**Mpnd (MPN domain-containing protein), Mus musculus [Q3TV65]**

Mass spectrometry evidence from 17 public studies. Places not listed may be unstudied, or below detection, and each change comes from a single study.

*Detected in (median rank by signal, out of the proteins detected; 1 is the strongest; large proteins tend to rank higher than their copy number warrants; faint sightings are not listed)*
• CD8+ T cells [rank 3800 of 7700 (1 study)]
• retinal progenitor cells [rank 3000 of 4700 (1 study)]
• spinal cord stem cell cultures [rank 3200 of 4900 (1 study)]
• MIN6 cells [rank 4800 of 8300 (1 study)]
• posterior presomitic mesoderm [rank 4700 of 7800 (1 study)]
• embryo head [rank 4600 of 7400 (1 study)]
• embryonic stem cells [rank 4800 of 7700 (2 studies, 4300 to 5400)]
• anterior presomitic mesoderm [rank 4900 of 7800 (1 study)]
• somites [rank 5000 of 7800 (1 study)]
• glomeruli [rank 6000 of 9700 (1 study)]
• hepatoma cells [rank 5800 of 8600 (1 study)]

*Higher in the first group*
• TLR9 ligand added vs none, in wild-type B cells stimulated with anti-IgM and anti-CD40 — splenic CD23+ B cells from mice, purified and stimulated in vitro — 1.3× (n=4)
• TLR9 ligand added vs none, in Rock1 knockout B cells stimulated with anti-IgM and anti-CD40 — splenic CD23+ B cells from mice, purified and stimulated in vitro — 1.3× (n=4)

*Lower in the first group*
• activated vs naive — primary B cells from mouse lymph nodes — 2.2× (n=3)
• anti-IgM + anti-CD40 (40 h) vs naive — B cells purified from lymph nodes of adult C57BL/6 mice — 4.6× (n=3)
• Compound 27 Elovl1 inhibitor (5 days) vs vehicle — cytoplasmic fraction of bone marrow cells from INR leukemic mice co-cultured with bone marrow endothelial cells — 1.6× (n=3)
• Compound 27 Elovl1 inhibitor (7 days) vs vehicle — membrane fraction of bone marrow cells from INR leukemic mice co-cultured with bone marrow endothelial cells — 3.1× (n=3)
• Elp3 knockout vs control, both DMSO — mouse EPP2 pancreatic cancer cells with doxycycline-induced Cas9 — 1.9× (n=5)
• Ctu1 knockout vs control, both with 50 nM rapamycin — mouse EPP2 pancreatic cancer cells with doxycycline-induced Cas9 — 1.6× (n=5)
• low arginine vs normal arginine medium, both with DMSO — mouse MBEC4 brain microvascular endothelial cells — quantified only in DMSO control (n=3)

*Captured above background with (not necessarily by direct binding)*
• Smarca5-FLAG pull-down vs untagged wild-type control pull-down — anti-FLAG pull-downs from nuclear lysates of mouse embryonic stem cells — quantified only in Smarca5-FLAG (n=3)

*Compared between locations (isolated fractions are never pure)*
• nucleus vs whole cell input — mouse neural stem cells — 1.9× higher (n=4)